# WD repeat domain 33 (Wdr33) in Rattus norvegicus

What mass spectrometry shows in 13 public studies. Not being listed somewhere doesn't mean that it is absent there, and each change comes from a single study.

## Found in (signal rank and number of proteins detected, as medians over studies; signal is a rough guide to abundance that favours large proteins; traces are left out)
heart primordium | #1100 of 7200 (1 study)
primitive heart tube | #1600 of 7100 (1 study)
thymus | #1600 of 3800 (1 study)
R28 cells | #2300 of 4200 (1 study)
spermatids | #2300 of 4200 (1 study)
spermatocytes | #2600 of 4300 (1 study)
Sertoli cells | #3100 of 4400 (1 study)
INS-1 cells | #3300 of 5000 (1 study)
INS-1E cells | #4700 of 10000 (1 study)
hippocampus | #4500 of 8900 (2 studies, 3600 to 5400)
heart | #3900 of 6700 (1 study)
neurointermediate lobe of pituitary | #4500 of 7800 (1 study)
NR8383 cells | #4000 of 6000 (1 study)
bone marrow mesenchymal stromal cells | #4800 of 7300 (1 study)

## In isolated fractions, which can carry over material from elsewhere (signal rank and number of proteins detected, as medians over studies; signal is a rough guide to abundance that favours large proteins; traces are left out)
INS-1E cells, nucleus | #1100 of 9300 (1 study)

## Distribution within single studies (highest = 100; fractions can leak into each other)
fractions of INS-1E cells: nucleus 100, whole 8, membranes 5, cytoplasm 1

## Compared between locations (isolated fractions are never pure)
Rattus norvegicus INS-1E cells; cytoplasm vs total lysate: 7.2x lower (n=3)
Rattus norvegicus INS-1E cells; membrane fraction vs total lysate: 1.9x lower (n=3)
Rattus norvegicus INS-1E cells; nucleus vs total lysate: 12x higher (n=3)

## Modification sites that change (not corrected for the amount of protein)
S1274 phosphorylation (F1LT09): differentiated rat L6 myotubes; hyperosmotic stress vs untreated: 1.8x higher (n=3)